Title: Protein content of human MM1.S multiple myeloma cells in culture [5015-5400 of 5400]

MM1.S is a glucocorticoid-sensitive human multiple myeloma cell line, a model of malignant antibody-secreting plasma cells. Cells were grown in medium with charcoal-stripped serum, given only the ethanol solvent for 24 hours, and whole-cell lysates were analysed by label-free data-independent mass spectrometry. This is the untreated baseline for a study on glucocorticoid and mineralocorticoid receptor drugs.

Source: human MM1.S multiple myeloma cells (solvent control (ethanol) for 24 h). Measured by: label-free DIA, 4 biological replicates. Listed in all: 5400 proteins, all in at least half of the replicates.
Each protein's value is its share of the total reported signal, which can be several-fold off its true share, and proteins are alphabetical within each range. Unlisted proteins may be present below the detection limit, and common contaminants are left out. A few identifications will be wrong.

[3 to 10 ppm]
* ABL2
* ABLIM1
* ACADS
* ACSF3
* ACTMAP
* ANAPC5
* ANKLE2
* ARF6
* ARHGEF28
* ARID5A
* ARL14EP
* ATF7
* ATM
* ATP8B2
* BAP1
* BLOC1S6
* C1orf174
* C1orf43
* CARD19
* CASP2
* CCDC186
* CDAN1
* CDC42BPG
* CEBPB
* CENPH
* CENPN
* CEP192
* CNNM4
* COA4
* CPNE8
* CREBBP
* CRK
* CUEDC2
* DAPK1
* DEGS1
* DHX34
* EGLN1
* EIF4E3
* EPG5
* EPS8L2
* ERCC3
* ERCC4
* ERGIC2
* ETV3
* FBXL15
* FSD1L
* GLT8D1
* GTPBP6
* HUS1
* IMPACT
* IRF7
* ITPR2
* ITPRIPL2
* JMY
* KATNB1
* KBTBD8
* KCTD21
* KDM3A
* KHK
* KMT2A
* LIN37
* LPP
* LRCH1
* MAN1A2
* MED27
* MFSD6
* MICU2
* MMADHC
* MRPL30
* MTERF3
* MUS81
* NOL11
* P3H1
* PANK2
* PDSS2
* PHKB
* PI4K2B
* PIK3R2
* PIP5K1C
* PLXNA1
* PNPLA8
* POGLUT3
* POLL
* POLR2M
* POLR3C
* PPHLN1
* PRKAR1B
* PSEN2
* PWWP2A
* PXN
* R3HDM4
* REX1BD
* RHBDF2
* RNF168
* RNF169
* RNF2
* RREB1
* SEC61G
* SELENOF
* SESN1
* SH2D3C
* SHROOM3
* SKA2
* SLC35F6
* SLC39A14
* SMG1
* SMG5
* SNX30
* SORT1
* SP140
* SRXN1
* SUMO3
* SUOX
* SUPT20H
* SYNE1
* TCP11L1
* TEFM
* TIMM10B
* TM9SF3
* TNFAIP8
* TNK2
* TOR1AIP2
* TOR1B
* TPBG
* TPRN
* TRAF6
* TRIAP1
* TRIM32
* TRIM33
* TSPYL1
* TULP3
* UBE2F
* UBN2
* USP20
* USP4
* VIRMA
* VPS13A
* VPS37A
* ZCRB1
* ZNF330
* ZNF384
* ZNF592
* ZNF644
* ZSWIM8

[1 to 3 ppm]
* ABHD4
* ADAM28
* AGL
* ANK3
* AP5Z1
* APOBEC3D
* APOBEC3G
* ASB6
* ATAD2B
* ATE1
* ATG5
* ATG7
* ATP2B3
* AURKA
* B4GALT3
* BANP
* BBC3
* BCL2L13
* BICRAL
* BRCA1
* C17orf75
* CABIN1
* CAMSAP2
* CBFA2T3
* CCNL1
* CCP110
* CDC25C
* CDCA2
* CDK5RAP1
* CENPK
* CEP43
* CHCHD6
* CLMN
* CRACR2A
* CTNND2
* CWF19L2
* DAG1
* DDX11L8/DDX12P/DDX11
* DFFB
* DHTKD1
* DHX35
* DIP2A
* DLG3
* DNAJB2
* DUSP11
* ERCC1
* ESPL1
* EXOC6
* FAM117B
* FAM161B
* FAR2
* FAT1
* FBXL20
* FBXO38
* FBXO42
* FCRLA
* FMN1
* GABPB1
* GALNT7
* GIGYF1
* GNPTG
* GOLGA5
* GPX7
* GRAMD4
* GSTCD
* GSTZ1
* GTF2A2
* GXYLT1
* HABP4
* HDAC9
* HELB
* HELZ2
* HEMK2
* HERC1
* HEXIM2
* HMBOX1
* HMGXB4
* HOMER1
* HOOK2
* ILRUN
* INA
* INIP
* INO80B
* INTS12
* INTS6
* INTS9
* IQGAP3
* IQSEC1
* ITPKB
* KANSL1
* KCTD18
* KDM4C
* LCLAT1
* LHPP
* LRIF1
* LRRC14
* LRRC8D
* LUZP1
* MADD
* MAP3K1
* MAP3K7
* MAST2
* MAST3
* MBLAC2
* MDFIC
* MEAK7
* MED12
* MED7
* MELK
* MGAT5
* MIDEAS
* MKRN1
* MLKL
* MLYCD
* MMAA
* MSL1
* MX1
* N4BP2L1
* NAGA
* NEURL4
* NMNAT3
* NOTCH2
* NPEPL1
* NSRP1
* NUDT1
* NUGGC
* OAS1
* OAS2
* ODF2
* PDLIM2
* PHF12
* PIKFYVE
* PLEKHO1
* PRKAB1
* PRMT7
* PRR12
* PRUNE1
* PTER
* RAB11FIP4
* RAI1
* RALGPS2
* RBFOX2
* RBKS
* RBL2
* RECQL4
* RFXAP
* RICTOR
* RINT1
* RIPK2
* RMI2
* RNF14
* RPAIN
* RPAP2
* RUBCN
* SDCBP
* SECISBP2L
* SESN2
* SFSWAP
* SFT2D3
* SIPA1L1
* SLC25A42
* SLC9A1
* SMTN
* SNX19
* SPICE1
* SPTLC2
* STIM2
* STX10
* SYTL1
* SZT2
* TAB3
* TAF4B
* TBC1D10A
* TBC1D22B
* TCEAL4
* TEX2
* TFCP2
* TLK1
* TMBIM6
* TMTC3
* TOMM7
* TPPP
* TREX1
* TTC33
* TTC38
* TTF1
* TTF2
* UBN1
* UPRT
* UQCC3
* UQCC4
* UVSSA
* VAMP4
* VPS41
* WASHC2C
* WDR89
* ZFAND5
* ZHX2
* ZKSCAN8
* ZNF281
* ZNF316
* ZNF609
* ZNF654
* ZNF770

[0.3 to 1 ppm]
* ALDH1L1
* ANLN
* ARK2N
* ARV1
* BTK
* C1orf21
* CARNMT1
* CENPI
* CNTRL
* DNAJC17
* DTL
* FAS
* FZD6
* GLIPR1
* HASPIN
* HAUS1
* KANSL2
* KNL1
* LAMP5
* MRTFA
* NISCH
* OSBPL1A
* PHKA1
* RCHY1
* RIC1
* RPS6KA4
* SPRYD4
* TEPSIN
* TEX9
* TMEM237
* TOPBP1
* TRAFD1
* TRIM38
* WASL
* WDR20
* ZNF280C

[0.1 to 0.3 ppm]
* H2BC14
* NHEJ1